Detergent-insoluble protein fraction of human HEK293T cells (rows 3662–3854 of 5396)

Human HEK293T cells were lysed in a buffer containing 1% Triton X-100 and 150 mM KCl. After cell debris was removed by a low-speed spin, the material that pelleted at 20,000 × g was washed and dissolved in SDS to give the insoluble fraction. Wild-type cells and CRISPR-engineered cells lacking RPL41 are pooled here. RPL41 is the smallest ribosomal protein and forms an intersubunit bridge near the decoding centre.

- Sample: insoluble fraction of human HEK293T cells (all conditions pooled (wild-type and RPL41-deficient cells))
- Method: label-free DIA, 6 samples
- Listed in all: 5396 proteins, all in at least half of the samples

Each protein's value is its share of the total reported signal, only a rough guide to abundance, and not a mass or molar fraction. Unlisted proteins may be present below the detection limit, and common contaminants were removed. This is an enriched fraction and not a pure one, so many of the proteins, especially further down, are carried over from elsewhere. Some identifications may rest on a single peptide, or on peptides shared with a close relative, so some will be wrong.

3662. HDGFL3 – Hepatoma-derived growth factor-related protein 3: 7.4 ppm, annotated in: nucleus
3663. ANKLE2 – Ankyrin repeat and LEM domain-containing protein 2: 7.4 ppm, annotated in: endoplasmic reticulum
3664. ZRANB2 – Zinc finger Ran-binding domain-containing protein 2: 7.4 ppm, annotated in: nucleus
3665. SETD4 – SET domain-containing protein 4: 7.4 ppm, annotated in: cytoplasm and cytosol
3666. FADS1 – Acyl-CoA (8-3)-desaturase: 7.4 ppm, annotated in: endoplasmic reticulum and mitochondrion
3667. THG1L – Probable tRNA(His) guanylyltransferase: 7.4 ppm, annotated in: cytoplasm and mitochondrion
3668. HARS1 – Histidine--tRNA ligase, cytoplasmic: 7.4 ppm, annotated in: cytoplasm
3669. CRK – Adapter molecule crk: 7.4 ppm, annotated in: cytoplasm and cell membrane
3670. GLT8D1 – Glycosyltransferase 8 domain-containing protein 1: 7.4 ppm, annotated in: membrane
3671. PRCP – Lysosomal Pro-X carboxypeptidase: 7.4 ppm, annotated in: lysosome
3672. PDCD7 – Programmed cell death protein 7: 7.4 ppm, annotated in: nucleus
3673. NUP54 – Nucleoporin p54: 7.4 ppm, annotated in: nucleus and nuclear pore complex
3674. INTS12 – Integrator complex subunit 12: 7.4 ppm, annotated in: nucleus
3675. RNASEH2B – Ribonuclease H2 subunit B: 7.4 ppm, annotated in: nucleus
3676. ADD2 – Beta-adducin: 7.4 ppm, annotated in: cytoplasm and cytoskeleton
3677. MTO1 – 5-taurinomethyluridine-[tRNA] synthase subunit MTO1, mitochondrial: 7.4 ppm, annotated in: mitochondrion
3678. SMYD5 – Protein-lysine N-trimethyltransferase SMYD5: 7.4 ppm, annotated in: cytoplasm
3679. WARS1 – Tryptophan--tRNA ligase, cytoplasmic: 7.3 ppm, annotated in: cytoplasm
3680. IFT27 – Intraflagellar transport protein 27 homolog: 7.3 ppm, annotated in: cell projection and cilium
3681. IFRD2 – Interferon-related developmental regulator 2: 7.3 ppm
3682. RNASE7 – Ribonuclease 7: 7.3 ppm, annotated in: secreted
3683. TELO2 – Telomere length regulation protein TEL2 homolog: 7.3 ppm, annotated in: cytoplasm and membrane
3684. SMAD3 – Mothers against decapentaplegic homolog 3: 7.3 ppm, annotated in: cytoplasm and nucleus
3685. GMPPB – Mannose-1-phosphate guanylyltransferase catalytic subunit beta: 7.3 ppm, annotated in: cytoplasm
3686. ZC3H7A – Zinc finger CCCH domain-containing protein 7A: 7.3 ppm, annotated in: nucleus
3687. KMT5B – Histone-lysine N-methyltransferase KMT5B: 7.3 ppm, annotated in: nucleus and chromosome
3688. TRIOBP – TRIO and F-actin-binding protein: 7.3 ppm, annotated in: nucleus and cytoplasm
3689. MAN1A1 – Mannosyl-oligosaccharide 1,2-alpha-mannosidase IA: 7.3 ppm, annotated in: Golgi
3690. ATG7 – Ubiquitin-like modifier-activating enzyme ATG7: 7.3 ppm, annotated in: cytoplasm and preautophagosomal structure
3691. RSPRY1 – RING finger and SPRY domain-containing protein 1: 7.3 ppm, annotated in: secreted
3692. ISCA2 – Iron-sulfur cluster assembly 2 homolog, mitochondrial: 7.3 ppm, annotated in: mitochondrion
3693. UBFD1 – Ubiquitin domain-containing protein UBFD1: 7.3 ppm
3694. RNF149 – E3 ubiquitin-protein ligase RNF149: 7.3 ppm, annotated in: membrane
3695. EFHD1 – EF-hand domain-containing protein D1: 7.3 ppm, annotated in: mitochondrion
3696. ASAH1 – Acid ceramidase: 7.2 ppm, annotated in: lysosome and secreted
3697. MTR – Methionine synthase: 7.2 ppm, annotated in: cytoplasm
3698. PDPK1 – 3-phosphoinositide-dependent protein kinase 1: 7.2 ppm, annotated in: cytoplasm and nucleus
3699. PIH1D1 – PIH1 domain-containing protein 1: 7.2 ppm, annotated in: nucleus
3700. CNOT9 – CCR4-NOT transcription complex subunit 9: 7.2 ppm, annotated in: nucleus and cytoplasm
3701. MBD2 – Methyl-CpG-binding domain protein 2: 7.2 ppm, annotated in: nucleus and chromosome
3702. PDCL – Phosducin-like protein: 7.2 ppm, annotated in: cell projection and cilium
3703. TBL1X – F-box-like/WD repeat-containing protein TBL1X: 7.2 ppm, annotated in: nucleus
3704. GPR89A/GPR89B – Golgi pH regulator A: 7.2 ppm, annotated in: Golgi
3705. DPY30 – Protein dpy-30 homolog: 7.2 ppm, annotated in: nucleus and Golgi
3706. KIF1A – Kinesin-like protein KIF1A: 7.2 ppm, annotated in: cytoplasm and cytoskeleton
3707. STXBP1 – Syntaxin-binding protein 1: 7.2 ppm, annotated in: cytoplasm and cytosol
3708. BRD8 – Bromodomain-containing protein 8: 7.2 ppm, annotated in: nucleus
3709. REV3L – DNA polymerase zeta catalytic subunit: 7.2 ppm, annotated in: nucleus
3710. FMNL2 – Formin-like protein 2: 7.2 ppm, annotated in: cytoplasm
3711. TOR1A – Torsin-1A: 7.2 ppm, annotated in: endoplasmic reticulum and nucleus
3712. PCYT1A/PCYT1B – Choline-phosphate cytidylyltransferase A: 7.2 ppm, annotated in: cytoplasm and cytosol
3713. CEP41 – Centrosomal protein of 41 kDa: 7.2 ppm, annotated in: cytoplasm and cytoskeleton
3714. MTFR1L – Mitochondrial fission regulator 1-like: 7.2 ppm, annotated in: mitochondrion
3715. ERGIC1 – Endoplasmic reticulum-Golgi intermediate compartment protein 1: 7.1 ppm, annotated in: endoplasmic reticulum and Golgi
3716. COG7 – Conserved oligomeric Golgi complex subunit 7: 7.1 ppm, annotated in: Golgi
3717. CUL4A – Cullin-4A: 7.1 ppm
3718. ACTR10 – Actin-related protein 10: 7.1 ppm, annotated in: cytoplasm and cytoskeleton
3719. FAM161A – Protein FAM161A: 7.1 ppm, annotated in: cytoplasm and cytoskeleton
3720. LACTB2 – Endoribonuclease LACTB2: 7.1 ppm, annotated in: mitochondrion
3721. AMZ2 – Archaemetzincin-2: 7.1 ppm
3722. CDC16 – Cell division cycle protein 16 homolog: 7.1 ppm, annotated in: cytoplasm and cytoskeleton
3723. TNNT3 – Troponin T, fast skeletal muscle: 7.1 ppm
3724. SCAMP1 – Secretory carrier-associated membrane protein 1: 7.1 ppm, annotated in: Golgi and recycling endosome membrane
3725. TTLL5 – Tubulin polyglutamylase TTLL5: 7.1 ppm, annotated in: cell projection and cilium
3726. SETDB1 – Histone-lysine N-methyltransferase SETDB1: 7.1 ppm, annotated in: nucleus and cytoplasm
3727. IRF2BP2 – Interferon regulatory factor 2-binding protein 2: 7.1 ppm, annotated in: cytoplasm and nucleus
3728. ITPR3 – Inositol 1,4,5-trisphosphate-gated calcium channel ITPR3: 7.1 ppm, annotated in: endoplasmic reticulum and cytoplasmic vesicle
3729. RESF1 – Retroelement silencing factor 1: 7.1 ppm, annotated in: nucleus
3730. TRMT5 – tRNA (guanine(37)-N(1))-methyltransferase: 7.1 ppm, annotated in: mitochondrion and nucleus
3731. EMX1/EMX2 – Homeobox protein EMX1: 7.1 ppm, annotated in: nucleus and cytoplasm
3732. BAHD1 – Bromo adjacent homology domain-containing 1 protein: 7.1 ppm, annotated in: nucleus and chromosome
3733. KPNA5 – Importin subunit alpha-6: 7 ppm, annotated in: cytoplasm
3734. TOX4 – TOX high mobility group box family member 4: 7 ppm, annotated in: nucleus and chromosome
3735. SLC25A17 – Peroxisomal membrane protein PMP34: 7 ppm, annotated in: cytoplasm and peroxisome
3736. MED27 – Mediator of RNA polymerase II transcription subunit 27: 7 ppm, annotated in: nucleus
3737. CCDC88A – Girdin: 7 ppm, annotated in: cell membrane and cytoplasm
3738. VPS13A – Intermembrane lipid transfer protein VPS13A: 7 ppm, annotated in: mitochondrion and endoplasmic reticulum
3739. MED22 – Mediator of RNA polymerase II transcription subunit 22: 7 ppm, annotated in: nucleus
3740. ANAPC1 – Anaphase-promoting complex subunit 1: 7 ppm
3741. ARL15 – ADP-ribosylation factor-like protein 15: 7 ppm
3742. VPS11 – Vacuolar protein sorting-associated protein 11 homolog: 7 ppm, annotated in: endosome and late endosome membrane
3743. ARFGAP2 – ADP-ribosylation factor GTPase-activating protein 2: 7 ppm, annotated in: cytoplasm and Golgi
3744. CLK1 – Dual specificity protein kinase CLK1: 7 ppm, annotated in: nucleus
3745. ASPSCR1 – Tether containing UBX domain for GLUT4: 7 ppm, annotated in: endomembrane system and endoplasmic reticulum
3746. MSL2 – E3 ubiquitin-protein ligase MSL2: 7 ppm, annotated in: nucleus and chromosome
3747. CHD6 – Chromodomain-helicase-DNA-binding protein 6: 7 ppm, annotated in: nucleus and nucleoplasm
3748. VPS4B – Vacuolar protein sorting-associated protein 4B: 7 ppm, annotated in: late endosome membrane
3749. ALKBH5 – RNA demethylase ALKBH5: 7 ppm, annotated in: nucleus
3750. ZNF627 – Zinc finger protein 627: 7 ppm, annotated in: nucleus
3751. DAPK3 – Death-associated protein kinase 3: 7 ppm, annotated in: nucleus and pml body
3752. FAT1 – Protocadherin Fat 1: 7 ppm, annotated in: cell membrane and nucleus
3753. USF2 – Upstream stimulatory factor 2: 7 ppm, annotated in: nucleus
3754. ERCC2 – General transcription and DNA repair factor IIH helicase subunit XPD: 7 ppm, annotated in: nucleus and cytoplasm
3755. SARM1 – NAD(+) hydrolase SARM1: 7 ppm, annotated in: cytoplasm and cell projection
3756. ZNF445 – Zinc finger protein 445: 7 ppm, annotated in: nucleus
3757. FAM114A2 – Protein FAM114A2: 7 ppm
3758. APOD – Apolipoprotein D: 7 ppm, annotated in: secreted
3759. TIMM22 – Mitochondrial import inner membrane translocase subunit Tim22: 6.9 ppm, annotated in: mitochondrion
3760. CDK13 – Cyclin-dependent kinase 13: 6.9 ppm, annotated in: nucleus
3761. FRA10AC1 – Protein FRA10AC1: 6.9 ppm, annotated in: nucleus
3762. ZCCHC4 – rRNA N(6)-adenosine-methyltransferase ZCCHC4: 6.9 ppm, annotated in: nucleus and nucleolus
3763. MARCHF7 – E3 ubiquitin-protein ligase MARCHF7: 6.9 ppm, annotated in: cytoplasm
3764. ERCC6 – DNA excision repair protein ERCC-6: 6.9 ppm, annotated in: nucleus and chromosome
3765. TUBGCP3 – Gamma-tubulin complex component 3: 6.9 ppm, annotated in: cytoplasm and cytoskeleton
3766. VPS29 – Vacuolar protein sorting-associated protein 29: 6.9 ppm, annotated in: cytoplasm and membrane
3767. SERPINB2 – Plasminogen activator inhibitor 2: 6.9 ppm, annotated in: cytoplasm and secreted
3768. PEPD – Xaa-Pro dipeptidase: 6.9 ppm
3769. ZBTB33 – Transcriptional regulator Kaiso: 6.9 ppm, annotated in: nucleus and cytoplasm
3770. EXOC2 – Exocyst complex component 2: 6.9 ppm, annotated in: midbody and midbody ring
3771. PRKCD – Protein kinase C delta type: 6.9 ppm, annotated in: cytoplasm and perinuclear region
3772. COX6C – Cytochrome c oxidase subunit 6C: 6.9 ppm, annotated in: mitochondrion
3773. POGLUT3 – Protein O-glucosyltransferase 3: 6.9 ppm, annotated in: endoplasmic reticulum
3774. INTS2 – Integrator complex subunit 2: 6.9 ppm, annotated in: nucleus and cytoplasm
3775. USE1 – Vesicle transport protein USE1: 6.9 ppm, annotated in: endoplasmic reticulum
3776. CROCC – Rootletin: 6.9 ppm, annotated in: cytoplasm and cytoskeleton
3777. FGFR3 – Fibroblast growth factor receptor 3: 6.8 ppm, annotated in: cell membrane and cytoplasmic vesicle
3778. PDCD10 – Programmed cell death protein 10: 6.8 ppm, annotated in: cytoplasm and Golgi
3779. WDR62 – WD repeat-containing protein 62: 6.8 ppm, annotated in: nucleus and cytoplasm
3780. RDX – Radixin: 6.8 ppm, annotated in: cell membrane and cytoplasm
3781. MED12 – Mediator of RNA polymerase II transcription subunit 12: 6.8 ppm, annotated in: nucleus
3782. TBC1D10B – TBC1 domain family member 10B: 6.8 ppm, annotated in: cytoplasm and cell membrane
3783. PPP3CB/PPP3CA – Serine/threonine-protein phosphatase 2B catalytic subunit beta isoform: 6.8 ppm, annotated in: cytoplasm
3784. PPP6C – Serine/threonine-protein phosphatase 6 catalytic subunit: 6.8 ppm, annotated in: mitochondrion and cytoplasm
3785. PARL – Presenilin-associated rhomboid-like protein, mitochondrial: 6.8 ppm, annotated in: mitochondrion and nucleus
3786. DHRS7B – Dehydrogenase/reductase SDR family member 7B: 6.8 ppm, annotated in: endoplasmic reticulum
3787. PREP – Prolyl endopeptidase: 6.8 ppm, annotated in: cytoplasm
3788. PEX3 – Peroxisomal biogenesis factor 3: 6.8 ppm, annotated in: peroxisome
3789. SLAIN2 – SLAIN motif-containing protein 2: 6.8 ppm, annotated in: cytoplasm and cytoskeleton
3790. NUCB1 – Nucleobindin-1: 6.8 ppm, annotated in: Golgi and cytoplasm
3791. KIFC3 – Kinesin-like protein KIFC3: 6.8 ppm, annotated in: cell junction and adherens junction
3792. PNPLA6 – Patatin-like phospholipase domain-containing protein 6: 6.8 ppm, annotated in: endoplasmic reticulum
3793. ZMAT5 – Zinc finger matrin-type protein 5: 6.8 ppm, annotated in: nucleus
3794. ASXL2 – Putative Polycomb group protein ASXL2: 6.7 ppm, annotated in: nucleus
3795. C2CD3 – C2 domain-containing protein 3: 6.7 ppm, annotated in: cytoplasm and cytoskeleton
3796. MYOM2 – Myomesin-2: 6.7 ppm, annotated in: cytoplasm and myofibril
3797. ZNF552 – Zinc finger protein 552: 6.7 ppm, annotated in: nucleus
3798. MAFB – Transcription factor MafB: 6.7 ppm, annotated in: nucleus
3799. FKBP8 – Peptidyl-prolyl cis-trans isomerase FKBP8: 6.7 ppm, annotated in: mitochondrion
3800. RER1 – Protein RER1: 6.7 ppm, annotated in: Golgi
3801. NIT2 – Omega-amidase NIT2: 6.7 ppm, annotated in: cytoplasm
3802. GNAI1 – Guanine nucleotide-binding protein G(i) subunit alpha-1: 6.7 ppm, annotated in: nucleus and cytoplasm
3803. RNGTT – mRNA-capping enzyme: 6.7 ppm, annotated in: nucleus
3804. GALNT1 – Polypeptide N-acetylgalactosaminyltransferase 1: 6.7 ppm, annotated in: Golgi and secreted
3805. PAPSS1 – Bifunctional 3'-phosphoadenosine 5'-phosphosulfate synthase 1: 6.7 ppm
3806. UNK – RING finger protein unkempt homolog: 6.7 ppm, annotated in: cytoplasm
3807. BRAP – BRCA1-associated protein: 6.7 ppm, annotated in: cytoplasm
3808. CACNA2D1 – Voltage-dependent calcium channel subunit alpha-2/delta-1: 6.7 ppm, annotated in: membrane and cell membrane
3809. MRPL34 – Large ribosomal subunit protein bL34m: 6.7 ppm, annotated in: mitochondrion
3810. DYNC2I1 – Cytoplasmic dynein 2 intermediate chain 1: 6.7 ppm, annotated in: cell projection and cilium
3811. EMSY – BRCA2-interacting transcriptional repressor EMSY: 6.7 ppm, annotated in: nucleus
3812. DMAC2L – ATP synthase subunit s, mitochondrial: 6.7 ppm, annotated in: mitochondrion
3813. SHQ1 – Protein SHQ1 homolog: 6.7 ppm, annotated in: cytoplasm and cytosol
3814. MZT2B – Mitotic-spindle organizing protein 2B: 6.7 ppm, annotated in: cytoplasm and cytoskeleton
3815. HMGN1 – Non-histone chromosomal protein HMG-14: 6.7 ppm, annotated in: nucleus and cytoplasm
3816. CEP152 – Centrosomal protein of 152 kDa: 6.7 ppm, annotated in: cytoplasm and cytoskeleton
3817. LNPK – Endoplasmic reticulum junction formation protein lunapark: 6.7 ppm, annotated in: endoplasmic reticulum
3818. AKAP9 – A-kinase anchor protein 9: 6.7 ppm, annotated in: Golgi and cytoplasm
3819. OCLN – Occludin: 6.7 ppm, annotated in: cell membrane and cell junction
3820. GBA1 – Lysosomal acid glucosylceramidase: 6.7 ppm, annotated in: lysosome
3821. KLF3 – Krueppel-like factor 3: 6.7 ppm, annotated in: nucleus
3822. PEA15 – Astrocytic phosphoprotein PEA-15: 6.7 ppm, annotated in: cytoplasm
3823. AACS – Acetoacetyl-CoA synthetase: 6.6 ppm, annotated in: cytoplasm and cytosol
3824. WRAP73 – WD repeat-containing protein WRAP73: 6.6 ppm, annotated in: cytoplasm and cytoskeleton
3825. REST – RE1-silencing transcription factor: 6.6 ppm, annotated in: nucleus and cytoplasm
3826. HAT1 – Histone acetyltransferase type B catalytic subunit: 6.6 ppm, annotated in: nucleus and mitochondrion
3827. TXNDC12 – Thioredoxin domain-containing protein 12: 6.6 ppm, annotated in: endoplasmic reticulum
3828. HMBOX1 – Homeobox-containing protein 1: 6.6 ppm, annotated in: nucleus and cytoplasm
3829. TNIP1 – TNFAIP3-interacting protein 1: 6.6 ppm, annotated in: cytoplasm and nucleus
3830. ARHGAP35 – Rho GTPase-activating protein 35: 6.6 ppm, annotated in: cytoplasm and cytoskeleton
3831. RMDN1 – Regulator of microtubule dynamics protein 1: 6.6 ppm, annotated in: cytoplasm and cytoskeleton
3832. ABLIM1 – Actin-binding LIM protein 1: 6.6 ppm, annotated in: cytoplasm and cytoskeleton
3833. LRRC8A – Volume-regulated anion channel subunit LRRC8A: 6.6 ppm, annotated in: cell membrane and lysosome
3834. ONECUT2 – One cut domain family member 2: 6.6 ppm, annotated in: nucleus
3835. METTL14 – N(6)-adenosine-methyltransferase non-catalytic subunit METTL14: 6.6 ppm, annotated in: nucleus
3836. ARL8A – ADP-ribosylation factor-like protein 8A: 6.6 ppm, annotated in: late endosome membrane and lysosome
3837. PLEKHA7 – Pleckstrin homology domain-containing family A member 7: 6.6 ppm, annotated in: cell junction and adherens junction
3838. SREK1 – Splicing regulatory glutamine/lysine-rich protein 1: 6.6 ppm, annotated in: nucleus
3839. LAPTM4A – Lysosomal-associated transmembrane protein 4A: 6.6 ppm, annotated in: endomembrane system
3840. AGAP3 – Arf-GAP with GTPase, ANK repeat and PH domain-containing protein 3: 6.6 ppm, annotated in: cytoplasm
3841. DLGAP5 – Disks large-associated protein 5: 6.6 ppm, annotated in: nucleus and cytoplasm
3842. CHTF18 – Chromosome transmission fidelity protein 18 homolog: 6.6 ppm, annotated in: nucleus
3843. PRUNE1 – Exopolyphosphatase PRUNE1: 6.6 ppm, annotated in: cytoplasm and nucleus
3844. CZIB – CXXC motif containing zinc binding protein: 6.5 ppm
3845. PDSS2 – All trans-polyprenyl-diphosphate synthase PDSS2: 6.5 ppm, annotated in: mitochondrion
3846. GDAP1 – Ganglioside-induced differentiation-associated protein 1: 6.5 ppm, annotated in: mitochondrion and cytoplasm
3847. SHTN1 – Shootin-1: 6.5 ppm, annotated in: perikaryon and cell projection
3848. PTGR3 – Prostaglandin reductase 3: 6.5 ppm, annotated in: peroxisome
3849. APOO – MICOS complex subunit MIC26: 6.5 ppm, annotated in: mitochondrion and secreted
3850. SLC7A1 – High affinity cationic amino acid transporter 1: 6.5 ppm, annotated in: cell membrane
3851. STX12 – Syntaxin-12: 6.5 ppm, annotated in: endosome membrane and Golgi
3852. HS1BP3 – HCLS1-binding protein 3: 6.5 ppm
3853. NLN – Neurolysin, mitochondrial: 6.5 ppm, annotated in: mitochondrion and cytoplasm
3854. OSBPL6 – Oxysterol-binding protein-related protein 6: 6.5 ppm, annotated in: cytoplasm and cytosol